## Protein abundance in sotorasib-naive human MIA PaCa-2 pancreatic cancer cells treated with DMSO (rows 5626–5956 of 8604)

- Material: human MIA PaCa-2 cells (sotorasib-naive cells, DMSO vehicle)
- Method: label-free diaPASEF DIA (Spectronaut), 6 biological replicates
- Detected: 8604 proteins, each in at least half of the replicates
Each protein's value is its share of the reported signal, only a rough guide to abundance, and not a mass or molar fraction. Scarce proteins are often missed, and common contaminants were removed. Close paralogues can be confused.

NCOR2 [Q9Y618]: 8.6 ppm; DIP2C [Q9Y2E4]: 8.6 ppm; USP3 [Q9Y6I4]: 8.6 ppm; OTUD7B [Q6GQQ9]: 8.6 ppm; BRMS1L [Q5PSV4]: 8.6 ppm; PDCD7 [Q8N8D1]: 8.6 ppm; MTF2 [Q9Y483]: 8.6 ppm; SMIM20 [Q8N5G0]: 8.6 ppm; ASF1A [Q9Y294]: 8.5 ppm; NSMCE2 [Q96MF7]: 8.5 ppm; MEF2D [Q14814]: 8.5 ppm; GTPBP3 [Q969Y2]: 8.5 ppm; DENND2D [Q9H6A0]: 8.5 ppm.
MAGI1 [Q96QZ7]: 8.5 ppm; PLCD3 [Q8N3E9]: 8.5 ppm; INPP1 [P49441]: 8.5 ppm; PDK3 [Q15120]: 8.5 ppm; TSTD1 [Q8NFU3]: 8.5 ppm; CPEB4 [Q17RY0]: 8.5 ppm; SPATS2 [Q86XZ4]: 8.5 ppm; ARFGEF1 [Q9Y6D6]: 8.5 ppm; FAM118B [Q9BPY3]: 8.5 ppm; SLC11A2 [P49281]: 8.5 ppm; AGGF1 [Q8N302]: 8.5 ppm; DYNC2I2 [Q96EX3]: 8.5 ppm; NR3C1 [P04150]: 8.5 ppm.
EYA3 [Q99504]: 8.5 ppm; SYNRG [Q9UMZ2]: 8.5 ppm; NUDT11 [Q96G61]: 8.5 ppm; ZNF787 [Q6DD87]: 8.5 ppm; LMTK2 [Q8IWU2]: 8.5 ppm; TJAP1 [Q5JTD0]: 8.4 ppm; TRAPPC13 [A5PLN9]: 8.4 ppm; NUDT2 [P50583]: 8.4 ppm; DYRK1A [Q13627]: 8.4 ppm; MAPRE3 [Q9UPY8]: 8.4 ppm; AXL [P30530]: 8.4 ppm; C11orf54 [Q9H0W9]: 8.4 ppm; CRYBG1 [Q9Y4K1]: 8.4 ppm.
PKMYT1 [Q99640]: 8.4 ppm; BRMS1 [Q9HCU9]: 8.4 ppm; VPS50 [Q96JG6]: 8.4 ppm; SNX7 [Q9UNH6]: 8.4 ppm; MOB2 [Q70IA6]: 8.4 ppm; GSDMB [Q8TAX9]: 8.4 ppm; ZC3H7B [Q9UGR2]: 8.4 ppm; VPS37C [A5D8V6]: 8.4 ppm; RBMS1 [P29558]: 8.4 ppm; ALKBH1 [Q13686]: 8.4 ppm; IBTK [Q9P2D0]: 8.4 ppm; FBXO45 [P0C2W1]: 8.4 ppm; DSCC1 [Q9BVC3]: 8.4 ppm.
RBKS [Q9H477]: 8.4 ppm; MINDY3 [Q9H8M7]: 8.4 ppm; ELMO2 [Q96JJ3]: 8.4 ppm; BANP [Q8N9N5]: 8.4 ppm; MAPK8 [P45983]: 8.4 ppm; COMMD5 [Q9GZQ3]: 8.4 ppm; OSBP2 [Q969R2]: 8.4 ppm; GLMP [Q8WWB7]: 8.3 ppm; MICAL2 [O94851]: 8.3 ppm; JADE3 [Q92613]: 8.3 ppm; DNAJC5 [Q9H3Z4]: 8.3 ppm; MYO7B [Q6PIF6]: 8.3 ppm; ATG2A [Q2TAZ0]: 8.3 ppm.
PARP9 [Q8IXQ6]: 8.3 ppm; ZNF629 [Q9UEG4]: 8.3 ppm; CERS4 [Q9HA82]: 8.3 ppm; RNF31 [Q96EP0]: 8.3 ppm; LIMD1 [Q9UGP4]: 8.3 ppm; AKAP10 [O43572]: 8.3 ppm; UTP23 [Q9BRU9]: 8.3 ppm; RPUSD4 [Q96CM3]: 8.3 ppm; AFTPH [Q6ULP2]: 8.3 ppm; C5orf24 [Q7Z6I8]: 8.3 ppm; KALRN [O60229]: 8.3 ppm; LDLRAP1 [Q5SW96]: 8.3 ppm; PNPLA8 [Q9NP80]: 8.3 ppm.
FAM234A [Q9H0X4]: 8.3 ppm; TPRN [Q4KMQ1]: 8.3 ppm; CGN [Q9P2M7]: 8.3 ppm; ADCK5 [Q3MIX3]: 8.3 ppm; TFDP1 [Q14186]: 8.3 ppm; POU2F1 [P14859]: 8.3 ppm; TYK2 [P29597]: 8.3 ppm; CWF19L2 [Q2TBE0]: 8.3 ppm; TTC5 [Q8N0Z6]: 8.2 ppm; TDRD7 [Q8NHU6]: 8.2 ppm; YBEY [P58557]: 8.2 ppm; AMDHD2 [Q9Y303]: 8.2 ppm; ARHGEF16 [Q5VV41]: 8.2 ppm.
DCTN6 [O00399]: 8.2 ppm; CYTH2 [A0A994J5E5]: 8.2 ppm; FCHO2 [Q0JRZ9]: 8.2 ppm; BSCL2 [Q96G97]: 8.2 ppm; SELENOO [Q9BVL4]: 8.2 ppm; PARP12 [Q9H0J9]: 8.2 ppm; CASP2 [P42575]: 8.2 ppm; CLCN5 [P51795]: 8.2 ppm; F8A1 [P23610]: 8.2 ppm; MTX3 [Q5HYI7]: 8.2 ppm; MTMR12 [Q9C0I1]: 8.2 ppm; TMEM179B [Q7Z7N9]: 8.2 ppm; DNAJA4 [Q8WW22]: 8.2 ppm.
GRAMD2B [Q96HH9]: 8.2 ppm; KIF15 [Q9NS87]: 8.2 ppm; ANKS1A [Q92625]: 8.2 ppm; KIF1C [O43896]: 8.2 ppm; LAGE3 [Q14657]: 8.2 ppm; ACSL5 [Q9ULC5]: 8.2 ppm; DGKE [P52429]: 8.2 ppm; PNPLA2 [Q96AD5]: 8.2 ppm; ARSL [P51690]: 8.2 ppm; STAT6 [P42226]: 8.2 ppm; CHMP4A [H0YIN6]: 8.2 ppm; L1RE1 [Q9UN81]: 8.2 ppm; ATN1 [P54259]: 8.1 ppm.
CASP6 [P55212]: 8.1 ppm; KIF16B [Q96L93]: 8.1 ppm; BLOC1S3 [Q6QNY0]: 8.1 ppm; IRF2BPL [Q9H1B7]: 8.1 ppm; AP1AR [Q63HQ0]: 8.1 ppm; PLCG2 [P16885]: 8.1 ppm; PRR14 [Q9BWN1]: 8.1 ppm; CYP4X1 [Q8N118]: 8.1 ppm; GDPD1 [Q8N9F7]: 8.1 ppm; VPS8 [Q8N3P4]: 8.1 ppm; HKDC1 [Q2TB90]: 8.1 ppm; TP53BP2 [Q13625]: 8.1 ppm; PCDH1 [Q08174]: 8.1 ppm.
TARBP1 [Q13395]: 8.1 ppm; ITPR2 [Q14571]: 8.1 ppm; TRAPPC6A [O75865]: 8.1 ppm; ACSM2B [Q68CK6]: 8.1 ppm; CENPH [Q9H3R5]: 8.1 ppm; NFYB [P25208]: 8.1 ppm; TNIK [Q9UKE5]: 8.1 ppm; PRELID1 [Q9Y255]: 8.1 ppm; ITSN1 [Q15811]: 8.1 ppm; CYP4F12 [Q9HCS2]: 8.1 ppm; NEIL2 [Q969S2]: 8 ppm; ATP11A [P98196]: 8 ppm; KIF3B [O15066]: 8 ppm.
ENTR1 [Q96C92]: 8 ppm; CYP2J2 [P51589]: 8 ppm; MTHFS [P49914]: 8 ppm; SP1 [P08047]: 8 ppm; TPRG1L [Q5T0D9]: 8 ppm; OSTF1 [Q92882]: 8 ppm; UCK1 [Q9HA47]: 8 ppm; TREX1 [Q9NSU2]: 8 ppm; FBXL17 [Q9UF56]: 8 ppm; MLXIPL [Q9NP71]: 8 ppm; PRR12 [Q9ULL5]: 8 ppm; DDHD2 [O94830]: 8 ppm; IFT22 [Q9H7X7]: 8 ppm.
MAML1 [Q92585]: 8 ppm; BLOC1S1 [P78537]: 8 ppm; ATRIP [Q8WXE1]: 8 ppm; WAC [Q9BTA9]: 8 ppm; TIMM10 [P62072]: 7.9 ppm; SCRN3 [Q0VDG4]: 7.9 ppm; CKS2 [P33552]: 7.9 ppm; COQ7 [Q99807]: 7.9 ppm; VRK3 [Q8IV63]: 7.9 ppm; TBC1D22A [Q8WUA7]: 7.9 ppm; SPAG7 [O75391]: 7.9 ppm; MRPL42 [Q9Y6G3]: 7.9 ppm; CCDC117 [Q8IWD4]: 7.9 ppm.
VAMP4 [O75379]: 7.9 ppm; PCDHGC3 [Q9UN70]: 7.9 ppm; WDR59 [Q6PJI9]: 7.9 ppm; MME [P08473]: 7.9 ppm; ZNF330 [Q9Y3S2]: 7.9 ppm; SHQ1 [Q6PI26]: 7.9 ppm; SLC44A2 [Q8IWA5]: 7.9 ppm; NUB1 [Q9Y5A7]: 7.9 ppm; SPATA13 [Q96N96]: 7.9 ppm; PPP1R35 [Q8TAP8]: 7.9 ppm; ZMYND11 [Q15326]: 7.9 ppm; GPR107 [Q5VW38]: 7.9 ppm; TANC2 [Q9HCD6]: 7.8 ppm.
STXBP5 [Q5T5C0]: 7.8 ppm; CCDC93 [Q567U6]: 7.8 ppm; GALM [Q96C23]: 7.8 ppm; ATG2B [Q96BY7]: 7.8 ppm; RALGAPB [Q86X10]: 7.8 ppm; MAPK9 [P45984]: 7.8 ppm; ING5 [Q8WYH8]: 7.8 ppm; RBM23 [Q86U06]: 7.8 ppm; TTN [Q8WZ42]: 7.8 ppm; PRKAB1 [Q9Y478]: 7.8 ppm; SEMA4C [Q9C0C4]: 7.8 ppm; TNPO2 [O14787]: 7.8 ppm; EIF4ENIF1 [Q9NRA8]: 7.8 ppm.
PSEN2 [P49810]: 7.8 ppm; DCAF15 [Q66K64]: 7.8 ppm; ANXA3 [P12429]: 7.8 ppm; SNX13 [Q9Y5W8]: 7.8 ppm; GATAD1 [Q8WUU5]: 7.8 ppm; TYW5 [A2RUC4]: 7.8 ppm; NEU3 [Q9UQ49]: 7.8 ppm; SLC25A52/SLC25A51 [Q3SY17]: 7.8 ppm; SLC5A1 [P13866]: 7.8 ppm; MOCS2 [O96007]: 7.8 ppm; MTMR2 [Q13614]: 7.8 ppm; CCDC9B [Q6ZUT6]: 7.8 ppm; DGKZ [Q13574]: 7.8 ppm.
PET117 [Q6UWS5]: 7.8 ppm; CENPL [Q8N0S6]: 7.8 ppm; NUDT12 [Q9BQG2]: 7.7 ppm; MALT1 [Q9UDY8]: 7.7 ppm; PRC1 [O43663]: 7.7 ppm; APPL2 [Q8NEU8]: 7.7 ppm; ARID1B [Q8NFD5]: 7.7 ppm; EVPL [Q92817]: 7.7 ppm; DROSHA [Q9NRR4]: 7.7 ppm; OSBPL5 [Q9H0X9]: 7.7 ppm; SULT1C2 [O00338]: 7.7 ppm; GPN2 [Q9H9Y4]: 7.7 ppm; PIAS4 [Q8N2W9]: 7.7 ppm.
IFI35 [P80217]: 7.7 ppm; ITM2B [Q9Y287]: 7.7 ppm; TMBIM6 [P55061]: 7.7 ppm; MROH1 [Q8NDA8]: 7.7 ppm; RAB8B [Q92930]: 7.7 ppm; PUS7L [Q9H0K6]: 7.7 ppm; ZZZ3 [Q8IYH5]: 7.7 ppm; HOXB9 [P17482]: 7.7 ppm; MTFR1 [Q15390]: 7.7 ppm; WNK2 [Q9Y3S1]: 7.7 ppm; COMMD8 [Q9NX08]: 7.7 ppm; BRCA1 [P38398]: 7.7 ppm; DVL2 [O14641]: 7.7 ppm.
LHPP [Q9H008]: 7.7 ppm; PCBD2 [Q9H0N5]: 7.7 ppm; MBTD1 [Q05BQ5]: 7.7 ppm; MIDEAS [A0A1C7CYX1]: 7.6 ppm; RAB28 [P51157]: 7.6 ppm; CERS1 [P27544]: 7.6 ppm; HSBP1 [O75506]: 7.6 ppm; RPS6KA5 [O75582]: 7.6 ppm; BRD9 [Q9H8M2]: 7.6 ppm; LENG9 [Q96B70]: 7.6 ppm; TCF20 [Q9UGU0]: 7.6 ppm; ABCC2 [Q92887]: 7.6 ppm; NCAPH2 [Q6IBW4]: 7.6 ppm.
HOMEZ [Q8IX15]: 7.6 ppm; FPGT [O14772]: 7.6 ppm; TADA2B [Q86TJ2]: 7.6 ppm; MAP2K7 [O14733]: 7.6 ppm; SERF2 [P84101]: 7.6 ppm; PLEK2 [Q9NYT0]: 7.6 ppm; SIRT7 [Q9NRC8]: 7.6 ppm; FUT4 [P22083]: 7.6 ppm; PPP1R1B [Q9UD71]: 7.6 ppm; SREBF1 [P36956]: 7.6 ppm; ITGA2 [P17301]: 7.6 ppm; C15orf40 [Q8WUR7]: 7.6 ppm; PNMA2 [Q9UL42]: 7.6 ppm.
ARMC9 [Q7Z3E5]: 7.6 ppm; KIF21A [Q7Z4S6]: 7.6 ppm; TUT7 [Q5VYS8]: 7.6 ppm; PERP [Q96FX8]: 7.6 ppm; ZNF24 [P17028]: 7.6 ppm; INPP4B [O15327]: 7.5 ppm; FEZ2 [Q9UHY8]: 7.5 ppm; DOCK6 [Q96HP0]: 7.5 ppm; DNAJB14 [Q8TBM8]: 7.5 ppm; ZNF143 [P52747]: 7.5 ppm; RTKN [Q9BST9]: 7.5 ppm; RREB1 [Q92766]: 7.5 ppm; AFG1L [Q8WV93]: 7.5 ppm.
F2R [P25116]: 7.5 ppm; CENPQ [Q7L2Z9]: 7.5 ppm; TBC1D22B [Q9NU19]: 7.5 ppm; GCC2 [Q8IWJ2]: 7.5 ppm; PIP4K2B [P78356]: 7.5 ppm; MIER2 [Q8N344]: 7.5 ppm; SLC30A5 [Q8TAD4]: 7.5 ppm; PRKD2 [Q9BZL6]: 7.5 ppm; TMT1B [Q6UX53]: 7.5 ppm; CEP170B [Q9Y4F5]: 7.5 ppm; RYBP [Q8N488]: 7.5 ppm; MPP2 [Q14168]: 7.5 ppm; DHX58 [Q96C10]: 7.5 ppm.
CABIN1 [Q9Y6J0]: 7.5 ppm; B4GALT7 [Q9UBV7]: 7.5 ppm; PROSER2 [Q86WR7]: 7.5 ppm; FSD1 [Q9BTV5]: 7.5 ppm; MYO5A [Q9Y4I1]: 7.5 ppm; MRPS18C [Q9Y3D5]: 7.5 ppm; SLC9A7 [Q96T83]: 7.4 ppm; EML3 [Q32P44]: 7.4 ppm; DTNBP1 [Q96EV8]: 7.4 ppm; KLHL26 [Q53HC5]: 7.4 ppm; AGFG2 [O95081]: 7.4 ppm; CENPU [Q71F23]: 7.4 ppm; STXBP6 [Q8NFX7]: 7.4 ppm.
SLC25A29 [Q8N8R3]: 7.4 ppm; BLOC1S4 [Q9NUP1]: 7.4 ppm; GPA33 [Q99795]: 7.4 ppm; ADCY3 [O60266]: 7.4 ppm; PIGM [Q9H3S5]: 7.4 ppm; ABR [I3L4Y1]: 7.4 ppm; IQSEC2 [Q5JU85]: 7.4 ppm; HDGFL3 [Q9Y3E1]: 7.4 ppm; ZNF654 [Q8IZM8]: 7.4 ppm; BORCS5 [Q969J3]: 7.4 ppm; POLR3D [P05423]: 7.4 ppm; IFT56 [A0AVF1]: 7.4 ppm; MAP3K2 [Q9Y2U5]: 7.4 ppm.
REPIN1 [Q9BWE0]: 7.4 ppm; ZNF724 [A8MTY0]: 7.4 ppm; TMEM126B [Q8IUX1]: 7.4 ppm; AKR1B10 [O60218]: 7.4 ppm; ANKRD11 [Q6UB99]: 7.4 ppm; TMEM237 [Q96Q45]: 7.4 ppm; CCDC18 [Q5T9S5]: 7.4 ppm; GSTT1 [P30711]: 7.4 ppm; KIAA1217 [Q5T5P2]: 7.4 ppm; MRPL52 [Q86TS9]: 7.4 ppm; TBCEL [Q5QJ74]: 7.4 ppm; CCDC127 [Q96BQ5]: 7.4 ppm; F11R [Q9Y624]: 7.4 ppm.
ATXN3 [P54252]: 7.3 ppm; DHRS1 [Q96LJ7]: 7.3 ppm; IFI30 [P13284]: 7.3 ppm; ABHD6 [Q9BV23]: 7.3 ppm; LPGAT1 [Q92604]: 7.3 ppm; TMPPE [Q6ZT21]: 7.3 ppm.